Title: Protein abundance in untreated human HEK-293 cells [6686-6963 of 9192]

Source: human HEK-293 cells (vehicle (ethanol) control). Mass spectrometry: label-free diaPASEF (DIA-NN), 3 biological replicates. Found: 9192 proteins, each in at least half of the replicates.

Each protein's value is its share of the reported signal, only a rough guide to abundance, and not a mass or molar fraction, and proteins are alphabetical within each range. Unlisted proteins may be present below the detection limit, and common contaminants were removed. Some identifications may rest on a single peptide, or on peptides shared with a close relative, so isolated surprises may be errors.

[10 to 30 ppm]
gene name,description
ABHD14A,Protein ABHD14A
ABHD5,1-acylglycerol-3-phosphate O-acyltransferase ABHD5
ABRAXAS1,BRCA1-A complex subunit Abraxas 1
ADCY3,Adenylate cyclase type 3
AGA,N(4)-(beta-N-acetylglucosaminyl)-L-asparaginase
AGO3,Protein argonaute-3
AHDC1,Transcription factor Gibbin
AHR,Aryl hydrocarbon receptor
ASPM,Abnormal spindle-like microcephaly-associated protein
ATF3,Cyclic AMP-dependent transcription factor ATF-3
ATP11A,Phospholipid-transporting ATPase IH
BACH1,Transcription regulator protein BACH1
BARD1,BRCA1-associated RING domain protein 1
BBS1,BBSome complex member BBS1
BCAR1,Breast cancer anti-estrogen resistance protein 1
BCL2L11,Bcl-2-like protein 11
CA13,Carbonic anhydrase 13
CASKIN2,Caskin-2
CASP8AP2,CASP8-associated protein 2
CBX6,Chromobox protein homolog 6
CCDC138,Coiled-coil domain-containing protein 138
CCDC174,Coiled-coil domain-containing protein 174
CCDC28A,Coiled-coil domain-containing protein 28A
CCDC28B,Coiled-coil domain-containing protein 28B
CCDC77,Coiled-coil domain-containing protein 77
CDC37L1,Hsp90 co-chaperone Cdc37-like 1
CDCA3,Cell division cycle-associated protein 3
CDK14,Cyclin-dependent kinase 14
CDK18,Cyclin-dependent kinase 18
CENPN,Centromere protein N
CES5A,Carboxylesterase 5A
CFAP410,Cilia- and flagella-associated protein 410
CHCHD5,Coiled-coil-helix-coiled-coil-helix domain-containing protein 5
CHODL,Chondrolectin
CHSY1,Chondroitin sulfate synthase 1
CIAO2A,Cytosolic iron-sulfur assembly component 2A
CIC,Protein capicua homolog
CISD3,"CDGSH iron-sulfur domain-containing protein 3, mitochondrial"
CMTM4,CKLF-like MARVEL transmembrane domain-containing protein 4
CNOT6L,CCR4-NOT transcription complex subunit 6-like
CST3,Cystatin-C
CTDSP1,Carboxy-terminal domain RNA polymerase II polypeptide A small phosphatase 1
CTSL,Procathepsin L
D2HGDH,"D-2-hydroxyglutarate dehydrogenase, mitochondrial"
DAB2IP,Disabled homolog 2-interacting protein
DENND11,DENN domain-containing protein 11
DHRS13,Dehydrogenase/reductase SDR family member 13
DHRS3,Short-chain dehydrogenase/reductase 3
DPF1,Zinc finger protein neuro-d4
DSE,Dermatan-sulfate epimerase
EBAG9,Receptor-binding cancer antigen expressed on SiSo cells
EFNB1,Ephrin-B1
EFR3B,Protein EFR3 homolog B
EMC9,ER membrane protein complex subunit 9
ENOX2,Ecto-NOX disulfide-thiol exchanger 2
EPC2,Enhancer of polycomb homolog 2
EPHB4,Ephrin type-B receptor 4
EPHX4,Epoxide hydrolase 4
EPM2A,Laforin
ERBB2,Receptor tyrosine-protein kinase erbB-2
ESRRG,Estrogen-related receptor gamma
ETFRF1,Electron transfer flavoprotein regulatory factor 1
EVL,Ena/VASP-like protein
FAM111B,Serine protease FAM111B
FAM114A1,Protein NOXP20
FAM174A,Membrane protein FAM174A
FAM210B,"Protein FAM210B, mitochondrial"
FAM234A,Protein FAM234A
FASTKD1,"FAST kinase domain-containing protein 1, mitochondrial"
FBXW4,F-box/WD repeat-containing protein 4
FCHSD1,F-BAR and double SH3 domains protein 1
FCSK,L-fucose kinase
FERMT1,Fermitin family homolog 1
FGD1,"FYVE, RhoGEF and PH domain-containing protein 1"
FOXO1,Forkhead box protein O1
FOXP4,Forkhead box protein P4
FXYD6,FXYD domain-containing ion transport regulator 6
GABPB2,GA-binding protein subunit beta-2
GALNT11,Polypeptide N-acetylgalactosaminyltransferase 11
GALNT16,Polypeptide N-acetylgalactosaminyltransferase 16
GEMIN7,Gem-associated protein 7
GPC4,Glypican-4
GPN2,GPN-loop GTPase 2
GYG2,Glycogenin-2
HACD2,Very-long-chain (3R)-3-hydroxyacyl-CoA dehydratase 2
HEXIM2,Protein HEXIM2
HSPA12B,Heat shock 70 kDa protein 12B
HYI,Putative hydroxypyruvate isomerase
IGSF3,Immunoglobulin superfamily member 3
ILRUN,Protein ILRUN
IRX5,Iroquois-class homeodomain protein IRX-5
ITPRIP,"Inositol 1,4,5-trisphosphate receptor-interacting protein"
JPH1,Junctophilin-1
KCTD1,BTB/POZ domain-containing protein KCTD1
KCTD10,BTB/POZ domain-containing adapter for CUL3-mediated RhoA degradation protein 3
KDM1B,Lysine-specific histone demethylase 2
KDM8,Bifunctional peptidase and arginyl-hydroxylase JMJD5
KHK,Ketohexokinase
KIF18A,Kinesin-like protein KIF18A
KLF13,Krueppel-like factor 13
KLHDC3,Kelch domain-containing protein 3
KLHL8,Kelch-like protein 8
LAMB2,Laminin subunit beta-2
LAPTM4B,Lysosomal-associated transmembrane protein 4B
LCOR,Ligand-dependent corepressor
LMBRD1,Lysosomal cobalamin transport escort protein LMBD1
LRRC8D,Volume-regulated anion channel subunit LRRC8D
LSM10,U7 snRNA-associated Sm-like protein LSm10
LZTS2,Leucine zipper putative tumor suppressor 2
MAFF,Transcription factor MafF
MAL2,Protein MAL2
MAML1,Mastermind-like protein 1
MANBA,Beta-mannosidase
MBD1,Methyl-CpG-binding domain protein 1
MBIP,MAP3K12-binding inhibitory protein 1
MBOAT2,Membrane-bound glycerophospholipid O-acyltransferase 2
MED13,Mediator of RNA polymerase II transcription subunit 13
MEIS2,Homeobox protein Meis2
MICOS13,MICOS complex subunit MIC13
MKNK1,MAP kinase-interacting serine/threonine-protein kinase 1
MND1,Meiotic nuclear division protein 1 homolog
MOB3A,MOB kinase activator 3A
MON1A,Vacuolar fusion protein MON1 homolog A
MON1B,Vacuolar fusion protein MON1 homolog B
MRTFA,Myocardin-related transcription factor A
MTFMT,"Methionyl-tRNA formyltransferase, mitochondrial"
MTFR2,Mitochondrial fission regulator 2
MTG2,Mitochondrial ribosome-associated GTPase 2
MTIF3,"Translation initiation factor IF-3, mitochondrial"
MTRR,Methionine synthase reductase
MZT2B,Mitotic-spindle organizing protein 2B
NARF,Nuclear prelamin A recognition factor
NCKAP5L,Nck-associated protein 5-like
NDOR1,NADPH-dependent diflavin oxidoreductase 1
NEBL,Nebulette
NEK1,Serine/threonine-protein kinase Nek1
NFKBIE,NF-kappa-B inhibitor epsilon
NFRKB,Nuclear factor related to kappa-B-binding protein
NMRK1,Nicotinamide riboside kinase 1
NOCT,Nocturnin
NOVA1,RNA-binding protein Nova-1
NTAN1,Protein N-terminal asparagine amidohydrolase
OGFRL1,Opioid growth factor receptor-like protein 1
OTULINL,Inactive ubiquitin thioesterase OTULINL
PAAT,ATPase PAAT
PALM3,Paralemmin-3
PARP4,Protein mono-ADP-ribosyltransferase PARP4
PCSK6,Proprotein convertase subtilisin/kexin type 6
PDE3B,"cGMP-inhibited 3',5'-cyclic phosphodiesterase 3B"
PDE4D,"3',5'-cyclic-AMP phosphodiesterase 4D"
PDLIM2,PDZ and LIM domain protein 2
PGM5,Phosphoglucomutase-like protein 5
PHC3,Polyhomeotic-like protein 3
PIAS3,E3 SUMO-protein ligase PIAS3
PIAS4,E3 SUMO-protein ligase PIAS4
PIGH,Phosphatidylinositol N-acetylglucosaminyltransferase subunit H
PLCD3,"1-phosphatidylinositol 4,5-bisphosphate phosphodiesterase delta-3"
PLD1,Phospholipase D1
PLEKHA1,Pleckstrin homology domain-containing family A member 1
PLEKHF2,Pleckstrin homology domain-containing family F member 2
POC5,Centrosomal protein POC5
PODXL2,Podocalyxin-like protein 2
POGK,Pogo transposable element with KRAB domain
POM121,Nuclear envelope pore membrane protein POM 121
POU3F3,"POU domain, class 3, transcription factor 3"
PPP2R3C,Serine/threonine-protein phosphatase 2A regulatory subunit B'' subunit gamma
PRKCQ,Protein kinase C theta type
PRKCZ,Protein kinase C zeta type
PRKRIP1,PRKR-interacting protein 1
PRXL2C,Peroxiredoxin-like 2C
PTDSS2,Phosphatidylserine synthase 2
PTEN,"Phosphatidylinositol 3,4,5-trisphosphate 3-phosphatase and dual-specificity protein phosphatase PTEN"
PTPN14,Tyrosine-protein phosphatase non-receptor type 14
PUSL1,tRNA pseudouridine synthase-like 1
R3HDM1,R3H domain-containing protein 1
RAB11FIP5,Rab11 family-interacting protein 5
RAB27A,Ras-related protein Rab-27A
RAB5IF,GEL complex subunit OPTI
RAD51B,DNA repair protein RAD51 homolog 2
RALGPS2,Ras-specific guanine nucleotide-releasing factor RalGPS2
RC3H2,Roquin-2
RCBTB1,RCC1 and BTB domain-containing protein 1
RCHY1,RING finger and CHY zinc finger domain-containing protein 1
RFXANK,DNA-binding protein RFXANK
RHBDD3,Rhomboid domain-containing protein 3
RIC1,Guanine nucleotide exchange factor subunit RIC1
RIC8B,Chaperone Ric-8B
RIPOR1,Rho family-interacting cell polarization regulator 1
RNF11,RING finger protein 11
RTTN,Rotatin
RUNX1,Runt-related transcription factor 1
RUSC1,AP-4 complex accessory subunit RUSC1
SATB1,DNA-binding protein SATB1
SCAI,Protein SCAI
SCAP,Sterol regulatory element-binding protein cleavage-activating protein
SDK2,Protein sidekick-2
SERINC3,Serine incorporator 3
SFMBT2,Scm-like with four MBT domains protein 2
SH3D19,SH3 domain-containing protein 19
SIK2,Serine/threonine-protein kinase SIK2
SLC23A2,Solute carrier family 23 member 2
SLC2A8,"Solute carrier family 2, facilitated glucose transporter member 8"
SLC30A5,Proton-coupled zinc antiporter SLC30A5
SLC7A6,Y+L amino acid transporter 2
SLC9A1,Sodium/hydrogen exchanger 1
SLIT2,Slit homolog 2 protein
SMG6,Telomerase-binding protein EST1A
SMURF1,E3 ubiquitin-protein ligase SMURF1
SNAPC1,snRNA-activating protein complex subunit 1
SNRK,SNF-related serine/threonine-protein kinase
SNX14,Sorting nexin-14
SNX7,Sorting nexin-7
SP3,Transcription factor Sp3
SPATA2,Spermatogenesis-associated protein 2
SPICE1,Spindle and centriole-associated protein 1
SPTB,"Spectrin beta chain, erythrocytic"
SRRD,SRR1-like protein
SRSF8,Serine/arginine-rich splicing factor 8
SSBP2,Single-stranded DNA-binding protein 2
STARD3,StAR-related lipid transfer protein 3
STON1,Stonin-1
STRADA,STE20-related kinase adapter protein alpha
STRADB,STE20-related kinase adapter protein beta
SYP,Synaptophysin
TACC2,Transforming acidic coiled-coil-containing protein 2
TAF1B,TATA box-binding protein-associated factor RNA polymerase I subunit B
TAGLN3,Transgelin-3
TBC1D2B,TBC1 domain family member 2B
TBL1X,F-box-like/WD repeat-containing protein TBL1X
TCEA2,Transcription elongation factor A protein 2
TERF1,Telomeric repeat-binding factor 1
TFPT,TCF3 fusion partner
TLCD4,TLC domain-containing protein 4
TMEM147,BOS complex subunit TMEM147
TMEM14DP/TMEM14B,Transmembrane protein 14DP
TMEM17,Transmembrane protein 17
TMOD2,Tropomodulin-2
TNFRSF10D,Tumor necrosis factor receptor superfamily member 10D
TOMM40L,Mitochondrial import receptor subunit TOM40B
TOR2A,Torsin-2A
TPPP3,Tubulin polymerization-promoting protein family member 3
TPRN,Taperin
TRADD,Tumor necrosis factor receptor type 1-associated DEATH domain protein
TRAF7,E3 ubiquitin-protein ligase TRAF7
TRIM9,E3 ubiquitin-protein ligase TRIM9
TRMT44,Probable tRNA (uracil-O(2)-)-methyltransferase
TRPS1,Zinc finger transcription factor Trps1
TSC22D1,TSC22 domain family protein 1
TSR3,18S rRNA aminocarboxypropyltransferase
TSTD1,Thiosulfate:glutathione sulfurtransferase
TULP3,Tubby-related protein 3
TXNL4B,Thioredoxin-like protein 4B
UBALD1,UBA-like domain-containing protein 1
UBASH3B,Ubiquitin-associated and SH3 domain-containing protein B
ULBP2,UL16-binding protein 2
UNC119,Protein unc-119 homolog A
VANGL2,Vang-like protein 2
VCPKMT,Protein N-lysine methyltransferase METTL21D
VEZT,Vezatin
VPS13D,Intermembrane lipid transfer protein VPS13D
VPS37A,Vacuolar protein sorting-associated protein 37A
VPS54,Vacuolar protein sorting-associated protein 54
WDR19,WD repeat-containing protein 19
WDR45B,WD repeat domain phosphoinositide-interacting protein 3
WDR83,WD repeat domain-containing protein 83
WWP1,NEDD4-like E3 ubiquitin-protein ligase WWP1
XYLT2,Xylosyltransferase 2
YAE1,Protein YAE1 homolog
YJU2B,Probable splicing factor YJU2B
ZDHHC5,Palmitoyltransferase ZDHHC5
ZKSCAN8,Zinc finger protein with KRAB and SCAN domains 8
ZNF189,Zinc finger protein 189
ZNF331,Zinc finger protein 331
ZNF414,Zinc finger protein 414
ZNF511,Zinc finger protein 511
ZNF583,Zinc finger protein 583
ZNF724,Zinc finger protein 724
ZNRF2,E3 ubiquitin-protein ligase ZNRF2